## Alkbh3 – Alpha-ketoglutarate-dependent dioxygenase alkB homolog 3 in Rattus norvegicus

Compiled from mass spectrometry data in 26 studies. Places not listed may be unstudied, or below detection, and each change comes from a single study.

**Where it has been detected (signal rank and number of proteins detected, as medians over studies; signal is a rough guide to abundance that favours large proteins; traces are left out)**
* INS-1 cells | #930 of 5000 (1 study)
* skeletal muscle | #1200 of 2600 (2 studies, 1200 to 1300)
* heart | #1700 of 4300 (8 studies, middle half 1400 to 2300)
* trigeminal ganglion | #2100 of 4800 (1 study)
* heart left ventricle | #1800 of 3300 (2 studies)
* testis | #2900 of 5600 (1 study)
* spinal cord | #3300 of 6700 (2 studies, 3100 to 3500)
* PC12 cells | #2600 of 3900 (1 study)
* left ventricle | #3000 of 5400 (1 study)
* right ventricle | #3100 of 5300 (1 study)
* cardiomyocytes | #2900 of 4700 (2 studies, 2800 to 3100)
* submandibular gland | #2900 of 4700 (1 study)
* cerebellar white matter | #3300 of 4900 (1 study)
* NR8383 cells | #3600 of 6000 (1 study)
* cerebellum molecular layer | #3500 of 5100 (1 study)
* right atrium | #3900 of 5700 (1 study)
* left atrium | #3900 of 5600 (1 study)
* frontal cortex | #4600 of 6700 (1 study)
* primitive heart tube | #4800 of 7100 (1 study)
* INS-1E cells | #5800 of 10000 (1 study)

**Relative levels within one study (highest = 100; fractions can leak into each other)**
* left ventricle 100, right ventricle 91, left atrium 50, right atrium 48
* skeletal muscle 100, testis 34, kidney 17, lung 13
* fractions of INS-1E cells: cytoplasm 100, whole 38, nucleus 9, membranes 6

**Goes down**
* 3D spheroid culture vs 2D monolayer culture, in primary cells from DMBA-induced mammary tumours of female Wistar rats, expanded in culture: 2.1x (n=5)

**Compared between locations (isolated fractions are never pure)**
* cytoplasm vs total lysate, in Rattus norvegicus INS-1E cells: 2.1x higher (n=3)
* left atrium vs left ventricle, in heart tissue of rats: 2x lower (n=3)
* right atrium vs right ventricle, in heart tissue of rats: 1.8x lower (n=3)
* leg muscle vs kidney, in Rattus norvegicus: 6.3x higher (n=4)
* testis vs kidney, in Rattus norvegicus: 2.1x higher (n=4)